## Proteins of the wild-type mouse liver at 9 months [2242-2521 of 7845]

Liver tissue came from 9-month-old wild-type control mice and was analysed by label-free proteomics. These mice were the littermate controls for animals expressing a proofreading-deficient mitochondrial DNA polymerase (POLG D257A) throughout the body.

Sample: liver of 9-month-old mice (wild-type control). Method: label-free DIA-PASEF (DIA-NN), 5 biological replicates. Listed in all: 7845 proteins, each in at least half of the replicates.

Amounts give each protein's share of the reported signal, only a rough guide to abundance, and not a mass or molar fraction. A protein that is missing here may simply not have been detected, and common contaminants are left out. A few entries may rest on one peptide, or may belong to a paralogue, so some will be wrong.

Cryab (Alpha-crystallin B chain): 42 ppm; Hax1 (HCLS1-associated protein X-1): 42 ppm; Skic3 (Superkiller complex protein 3): 42 ppm; Mat2b (Methionine adenosyltransferase 2 subunit beta): 42 ppm; Ecm1 (Extracellular matrix protein 1): 42 ppm; Vamp8 (Vesicle-associated membrane protein 8): 42 ppm; Nceh1 (Neutral cholesterol ester hydrolase 1): 42 ppm; Mrpl38 (Large ribosomal subunit protein mL38): 42 ppm; Parp3 (Protein mono-ADP-ribosyltransferase PARP3): 42 ppm; Srsf10 (Serine/arginine-rich splicing factor 10): 42 ppm; Snap23 (Synaptosomal-associated protein 23): 42 ppm.
Numb (Protein numb homolog): 42 ppm; Exoc4 (Exocyst complex component 4): 42 ppm; Araf (Serine/threonine-protein kinase A-Raf): 42 ppm; Fubp3 (Far upstream element (FUSE) binding protein 3): 42 ppm; Nqo1 (NAD(P)H dehydrogenase [quinone] 1): 42 ppm; Pex3 (Peroxisomal biogenesis factor 3): 42 ppm; Fetub (Fetuin-B): 42 ppm; Eif2b5 (Translation initiation factor eIF2B subunit epsilon): 42 ppm; Nmral1 (NmrA-like family domain-containing protein 1): 42 ppm; Sdf2l1 (Stromal cell-derived factor 2-like protein 1): 42 ppm; Coro1c (Coronin-1C): 41 ppm.
Coq7 (NADPH-dependent 3-demethoxyubiquinone 3-hydroxylase, mitochondrial): 41 ppm; Swap70 (Switch-associated protein 70): 41 ppm; Ralb (Ras-related protein Ral-B): 41 ppm; Supt5h (Transcription elongation factor SPT5): 41 ppm; Galk2 (N-acetylgalactosamine kinase): 41 ppm; Slc12a7 (Solute carrier family 12 member 7): 41 ppm; Glrx (Glutaredoxin-1): 41 ppm; Rbbp9 (Serine hydrolase RBBP9): 41 ppm; Pcmt1 (Protein-L-isoaspartate(D-aspartate) O-methyltransferase): 41 ppm; Arfgef1 (Brefeldin A-inhibited guanine nucleotide-exchange protein 1): 41 ppm; Ctbp1 (C-terminal-binding protein 1): 41 ppm.
Marchf6 (E3 ubiquitin-protein ligase MARCHF6): 41 ppm; Cbln4 (Cerebellin-4): 41 ppm; Mpp1 (55 kDa erythrocyte membrane protein): 41 ppm; Prorsd1 (Prolyl-tRNA synthetase associated domain-containing protein 1): 41 ppm; Fbxo22 (F-box only protein 22): 41 ppm; Casp3 (Caspase-3): 41 ppm; Ehd4 (EH domain-containing protein 4): 41 ppm; Baiap2 (BAR/IMD domain-containing adapter protein 2): 41 ppm; Akr1b10 (aldose reductase): 41 ppm; Gns (N-acetylglucosamine-6-sulfatase): 41 ppm; Syap1 (Synapse-associated protein 1): 41 ppm.
Elp1 (Elongator complex protein 1): 41 ppm; Nudcd1 (NudC domain-containing protein 1): 41 ppm; Eif2b4 (Translation initiation factor eIF2B subunit delta): 41 ppm; Prpf6 (Pre-mRNA-processing factor 6): 41 ppm; Mrpl47 (Large ribosomal subunit protein uL29m): 41 ppm; Sh3glb2 (Endophilin-B2): 41 ppm; Tcea1 (Transcription elongation factor A protein 1): 41 ppm; Commd3 (COMM domain-containing protein 3): 41 ppm; Oxct1 (Succinyl-CoA:3-ketoacid coenzyme A transferase 1, mitochondrial): 41 ppm; Mrpl46 (Large ribosomal subunit protein mL46): 40 ppm; Pigs (GPI-anchor transamidase component PIGS): 40 ppm.
Mfn2 (Mitofusin-2): 40 ppm; Nherf2 (Na(+)/H(+) exchange regulatory cofactor NHE-RF2): 40 ppm; Cygb (Cytoglobin): 40 ppm; Cstf2 (Cleavage stimulation factor subunit 2): 40 ppm; Naa50 (N-alpha-acetyltransferase 50): 40 ppm; Psip1 (PC4 and SFRS1-interacting protein): 40 ppm; Arhgap1 (Rho GTPase-activating protein 1): 40 ppm; Drg1 (Developmentally-regulated GTP-binding protein 1): 40 ppm; Ak1 (Adenylate kinase isoenzyme 1): 40 ppm; Tmem43 (Transmembrane protein 43): 40 ppm; Cdc37 (Hsp90 co-chaperone Cdc37): 40 ppm.
Smchd1 (Structural maintenance of chromosomes flexible hinge domain-containing protein 1): 40 ppm; Arl3 (ADP-ribosylation factor-like protein 3): 40 ppm; Jpt2 (Jupiter microtubule associated homolog 2): 40 ppm; Hbat1 (Alpha-globin): 40 ppm; Ube2o ((E3-independent) E2 ubiquitin-conjugating enzyme UBE2O): 40 ppm; Trappc8 (Trafficking protein particle complex 8): 40 ppm; Dst (Dystonin): 40 ppm; Dnajb1 (DnaJ homolog subfamily B member 1): 40 ppm; Rras (Ras-related protein R-Ras): 40 ppm; Tars2 (Threonine--tRNA ligase, mitochondrial): 40 ppm; Acad12 (Acyl-Coenzyme A dehydrogenase family, member 12): 40 ppm.
Tmed7 (Transmembrane emp24 domain-containing protein 7): 40 ppm; Tbc1d15 (TBC1 domain family member 15): 40 ppm; Fndc3a (Fibronectin type-III domain-containing protein 3A): 40 ppm; Celf1 (CUGBP Elav-like family member 1): 40 ppm; Marcks (Myristoylated alanine-rich C-kinase substrate): 40 ppm; Fhip2a (FHF complex subunit HOOK interacting protein 2A): 39 ppm; Raly (RNA-binding protein Raly): 39 ppm; Acot7 (Cytosolic acyl coenzyme A thioester hydrolase): 39 ppm; Fam114a2 (Protein FAM114A2): 39 ppm; Dek (Protein DEK): 39 ppm; Cdc5l (Cell division cycle 5-like protein): 39 ppm.
Nagk (N-acetyl-D-glucosamine kinase): 39 ppm; Cavin1 (Caveolae-associated protein 1): 39 ppm; Ndufb11 (NADH dehydrogenase [ubiquinone] 1 beta subcomplex subunit 11, mitochondrial): 39 ppm; Timm21 (Mitochondrial import inner membrane translocase subunit Tim21): 39 ppm; Fcgrt (IgG receptor FcRn large subunit p51): 39 ppm; Gak (Cyclin-G-associated kinase): 39 ppm; Bclaf1 (Bcl-2-associated transcription factor 1): 39 ppm; 1600014C10Rik (RIKEN cDNA 1600014C10 gene): 39 ppm; Flot1 (Flotillin-1): 39 ppm; Coq5 (2-methoxy-6-polyprenyl-1,4-benzoquinol methylase, mitochondrial): 39 ppm; Sart1 (U4/U6.U5 tri-snRNP-associated protein 1): 39 ppm.
Hdhd5 (Haloacid dehalogenase-like hydrolase domain-containing 5): 39 ppm; Ewsr1 (RNA-binding protein EWS): 39 ppm; Miga2 (Mitoguardin 2): 39 ppm; Dhx29 (ATP-dependent RNA helicase DHX29): 39 ppm; Osbpl1a (Oxysterol-binding protein-related protein 1): 39 ppm; Ablim1 (Actin-binding LIM protein 1): 39 ppm; Ykt6 (Synaptobrevin homolog YKT6): 39 ppm; Lbr (Delta(14)-sterol reductase LBR): 39 ppm; Ckap4 (Cytoskeleton-associated protein 4): 39 ppm; Lancl1 (Glutathione S-transferase LANCL1): 39 ppm; Tomm20 (Mitochondrial import receptor subunit TOM20 homolog): 39 ppm.
Nipsnap2 (Protein NipSnap homolog 2): 39 ppm; Vps13d (Vacuolar protein sorting 13D): 39 ppm; Gnpda1 (Glucosamine-6-phosphate deaminase 1): 39 ppm; Hpcal1 (Hippocalcin-like protein 1): 38 ppm; Nek7 (Serine/threonine-protein kinase Nek7): 38 ppm; Maip1 (m-AAA protease-interacting protein 1, mitochondrial): 38 ppm; Mov10 (Putative helicase MOV-10): 38 ppm; Asrgl1 (Isoaspartyl peptidase/L-asparaginase): 38 ppm; L3hypdh (Trans-L-3-hydroxyproline dehydratase): 38 ppm; Tubb6 (Tubulin beta-6 chain): 38 ppm; Creld2 (Protein disulfide isomerase Creld2): 38 ppm.
Ppm1g (Protein phosphatase 1G): 38 ppm; Snrpd2 (Small nuclear ribonucleoprotein Sm D2): 38 ppm; Polr2a (DNA-directed RNA polymerase II subunit RPB1): 38 ppm; Ndufaf2 (NADH dehydrogenase [ubiquinone] 1 alpha subcomplex assembly factor 2): 38 ppm; Ero1b (ERO1-like protein beta): 38 ppm; Paip1 (Polyadenylate-binding protein-interacting protein 1): 38 ppm; Lrrc40 (Leucine-rich repeat-containing protein 40): 38 ppm; Mrps7 (Small ribosomal subunit protein uS7m): 38 ppm; Mpv17 (Mitochondrial inner membrane protein Mpv17): 38 ppm; Aprt (Adenine phosphoribosyltransferase): 38 ppm; Pdap1 (28 kDa heat- and acid-stable phosphoprotein): 38 ppm.
Hspa13 (Heat shock 70 kDa protein 13): 38 ppm; Acnat2 (Acyl-coenzyme A amino acid N-acyltransferase 2): 38 ppm; Pex11b (Peroxisomal membrane protein 11B): 38 ppm; Pnkp (Bifunctional polynucleotide phosphatase/kinase): 38 ppm; Timm10 (Mitochondrial import inner membrane translocase subunit Tim10): 38 ppm; Timm29 (Mitochondrial import inner membrane translocase subunit Tim29): 38 ppm; Pir (Pirin): 38 ppm; Dock8 (Dedicator of cytokinesis protein 8): 38 ppm; Odr4 (Protein odr-4 homolog): 38 ppm; Abcd2 (ATP-binding cassette sub-family D member 2): 38 ppm; Cd38 (ADP-ribosyl cyclase/cyclic ADP-ribose hydrolase 1): 38 ppm.
Shroom2 (Protein Shroom2): 38 ppm; Mtnd5 (NADH-ubiquinone oxidoreductase chain 5): 38 ppm; Cfi (Complement factor I): 38 ppm; Ifi35 (Interferon-induced 35 kDa protein homolog): 38 ppm; Sirt2 (NAD-dependent protein deacetylase sirtuin-2): 38 ppm; Cyp4f15 (Cyp4f15 protein): 38 ppm; Ahctf1 (Protein ELYS): 38 ppm; Mms19 (MMS19 nucleotide excision repair protein homolog): 38 ppm; Pds5b (Sister chromatid cohesion protein PDS5 homolog B): 38 ppm; Vps13a (Intermembrane lipid transfer protein VPS13A): 38 ppm; Magt1 (Dolichyl-diphosphooligosaccharide--protein glycosyltransferase subunit MAGT1): 38 ppm.
Msmo1 (Methylsterol monooxygenase 1): 38 ppm; Dhrs3 (Short-chain dehydrogenase/reductase 3): 38 ppm; Add1 (Alpha-adducin): 38 ppm; Ube4a (Ubiquitin conjugation factor E4 A): 38 ppm; Ube3c (Ubiquitin-protein ligase E3C): 38 ppm; Gnpnat1 (Glucosamine 6-phosphate N-acetyltransferase): 38 ppm; Nup210 (Nuclear pore membrane glycoprotein 210): 38 ppm; Myoz2 (Myozenin-2): 37 ppm; Bnip1 (Vesicle transport protein SEC20): 37 ppm; Abracl (Costars family protein ABRACL): 37 ppm; Nap1l1 (Nucleosome assembly protein 1-like 1): 37 ppm.
Ppip5k2 (Inositol hexakisphosphate and diphosphoinositol-pentakisphosphate kinase 2): 37 ppm; Rbm47 (RNA-binding protein 47): 37 ppm; Dhx30 (ATP-dependent RNA helicase DHX30): 37 ppm; F5 (Coagulation factor V): 37 ppm; Ears2 (Nondiscriminating glutamyl-tRNA synthetase EARS2, mitochondrial): 37 ppm; Igf2r (Cation-independent mannose-6-phosphate receptor): 37 ppm; Cyrib (CYFIP-related Rac1 interactor B): 37 ppm; Abhd6 (Monoacylglycerol lipase ABHD6): 37 ppm; Pcdh1 (Protocadherin 1): 37 ppm; Lamp1 (Lysosome-associated membrane glycoprotein 1): 37 ppm; Ptprc (Receptor-type tyrosine-protein phosphatase C): 37 ppm.
Iigp1c (Interferon inducible GTPase 1C): 37 ppm; Stxbp2 (Syntaxin-binding protein 2): 37 ppm; Safb (Scaffold attachment factor B1): 37 ppm; Gjb1 (Gap junction beta-1 protein): 37 ppm; Vars2 (Valine--tRNA ligase, mitochondrial): 37 ppm; Mthfs (5-formyltetrahydrofolate cyclo-ligase): 37 ppm; Rab3gap2 (Rab3 GTPase-activating protein non-catalytic subunit): 37 ppm; Man2b2 (Epididymis-specific alpha-mannosidase): 37 ppm; Rbp1 (Retinol-binding protein 1): 37 ppm; Snx6 (Sorting nexin-6): 37 ppm; Hnrnph2 (Heterogeneous nuclear ribonucleoprotein H2): 37 ppm.
Fyco1 (FYVE and coiled-coil domain-containing protein 1): 37 ppm; Coq3 (Ubiquinone biosynthesis O-methyltransferase, mitochondrial): 37 ppm; Capza1 (F-actin-capping protein subunit alpha-1): 37 ppm; Itgb2 (Integrin beta-2): 37 ppm; Nup107 (Nuclear pore complex protein Nup107): 37 ppm; Rprd1b (Regulation of nuclear pre-mRNA domain-containing protein 1B): 37 ppm; Magoh/Magohb (Protein mago nashi homolog): 37 ppm; Cpsf6 (Cleavage and polyadenylation specificity factor subunit 6): 36 ppm; Acbd3 (Golgi resident protein GCP60): 36 ppm; Mrpl58 (Large ribosomal subunit protein mL62): 36 ppm; Mprip (Myosin phosphatase Rho-interacting protein): 36 ppm.
Dcn (Decorin): 36 ppm; Rab32 (Ras-related protein Rab-32): 36 ppm; Slk (STE20-like serine/threonine-protein kinase): 36 ppm; Ehd2 (EH domain-containing protein 2): 36 ppm; H1-1 (Histone H1.1): 36 ppm; Serpind1 (Heparin cofactor 2): 36 ppm; Cacybp (Calcyclin-binding protein): 36 ppm; Nmi (N-myc-interactor): 36 ppm; Gm2a (Ganglioside GM2 activator): 36 ppm; Tmod3 (Tropomodulin-3): 36 ppm; Vps26b (Vacuolar protein sorting-associated protein 26B): 36 ppm.
Slc22a28 (Predicted gene, EG434674): 36 ppm; Tiprl (TIP41-like protein): 36 ppm; Ppp2r2a (Serine/threonine-protein phosphatase 2A 55 kDa regulatory subunit B alpha isoform): 36 ppm; Nt5c3a (Cytosolic 5'-nucleotidase 3A): 36 ppm; Prrc2a (Protein PRRC2A): 36 ppm; Tap2 (Antigen peptide transporter 2): 36 ppm; Supt16h (FACT complex subunit SPT16): 36 ppm; Sf3a3 (Splicing factor 3A subunit 3): 36 ppm; Ociad2 (OCIA domain-containing protein 2): 36 ppm; Prps2 (Ribose-phosphate pyrophosphokinase 2): 36 ppm; Naa25 (N-alpha-acetyltransferase 25, NatB auxiliary subunit): 36 ppm.
Pla2g15 (Lysosomal phospholipase A and acyltransferase): 36 ppm; Fars2 (Phenylalanine--tRNA ligase, mitochondrial): 36 ppm; Rcc1 (Regulator of chromosome condensation): 36 ppm; Uba2 (SUMO-activating enzyme subunit 2): 36 ppm; Psme3 (Proteasome activator complex subunit 3): 36 ppm; Lgals8 (Galectin-8): 36 ppm; S100a10 (Protein S100-A10): 36 ppm; Vkorc1l1 (Vitamin K epoxide reductase complex subunit 1-like protein 1): 36 ppm; Nadsyn1 (Glutamine-dependent NAD(+) synthetase): 36 ppm; Cask (Peripheral plasma membrane protein CASK): 36 ppm; Exoc7 (Exocyst complex component 7): 36 ppm.
Ik (Protein Red): 35 ppm; Gas2 (Growth arrest-specific protein 2): 35 ppm; Uck1 (Uridine-cytidine kinase 1): 35 ppm; Mrps2 (Small ribosomal subunit protein uS2m): 35 ppm; Edc4 (Enhancer of mRNA-decapping protein 4): 35 ppm; Bax (Apoptosis regulator BAX): 35 ppm; Agk (Acylglycerol kinase, mitochondrial): 35 ppm; Agmo (Alkylglycerol monooxygenase): 35 ppm; Elp2 (Elongator complex protein 2): 35 ppm; Tha1 (L-threonine aldolase): 35 ppm; Dis3l2 (DIS3-like exonuclease 2): 35 ppm.
Ufc1 (Ubiquitin-fold modifier-conjugating enzyme 1): 35 ppm; Hsd17b7 (3-keto-steroid reductase/17-beta-hydroxysteroid dehydrogenase 7): 35 ppm; Osbpl8 (Oxysterol-binding protein-related protein 8): 35 ppm; Znf207 (BUB3-interacting and GLEBS motif-containing protein ZNF207): 35 ppm; Prcp (Lysosomal Pro-X carboxypeptidase): 35 ppm; Rab5c (Ras-related protein Rab-5C): 35 ppm; Wasl (Actin nucleation-promoting factor WASL): 35 ppm; Ssbp1 (Single-stranded DNA-binding protein, mitochondrial): 35 ppm; Selenot (Thioredoxin reductase-like selenoprotein T): 35 ppm; Apip (Methylthioribulose-1-phosphate dehydratase): 35 ppm; Slc4a4 (Electrogenic sodium bicarbonate cotransporter 1): 35 ppm.
Emc2 (ER membrane protein complex subunit 2): 35 ppm; Bid (BH3-interacting domain death agonist): 35 ppm; Ogfr (Opioid growth factor receptor): 35 ppm; Stard5 (StAR-related lipid transfer protein 5): 35 ppm; Sec24b (SEC24 homolog B, COPII coat complex component): 35 ppm; Cpped1 (Serine/threonine-protein phosphatase CPPED1): 35 ppm; Strn (Striatin): 35 ppm; Ddrgk1 (DDRGK domain-containing protein 1): 35 ppm; Cgnl1 (Cingulin-like protein 1): 35 ppm; Ostc (Oligosaccharyltransferase complex subunit OSTC): 35 ppm; Nfib (Nuclear factor 1 B-type): 35 ppm.
Ecsit (Evolutionarily conserved signaling intermediate in Toll pathway, mitochondrial): 35 ppm; Sirt3 (NAD-dependent protein deacetylase sirtuin-3): 35 ppm; Cops3 (COP9 signalosome complex subunit 3): 35 ppm; Mrpl9 (Large ribosomal subunit protein bL9m): 35 ppm; Mcu (Calcium uniporter protein, mitochondrial): 35 ppm; Rps6ka3 (Ribosomal protein S6 kinase alpha-3): 35 ppm; Ubl4a (Ubiquitin-like protein 4A): 35 ppm; Rab8a (Ras-related protein Rab-8A): 35 ppm; Tomm40 (Mitochondrial import receptor subunit TOM40 homolog): 35 ppm; Serhl (Serine hydrolase-like protein): 34 ppm; Cutc (Copper homeostasis protein cutC homolog): 34 ppm.
Nup62 (Nuclear pore glycoprotein p62): 34 ppm; Ythdf3 (YTH domain-containing family protein 3): 34 ppm; Npl (N-acetylneuraminate lyase): 34 ppm; Ppm1f (Protein phosphatase 1F): 34 ppm; Eef1a2 (Elongation factor 1-alpha 2): 34 ppm.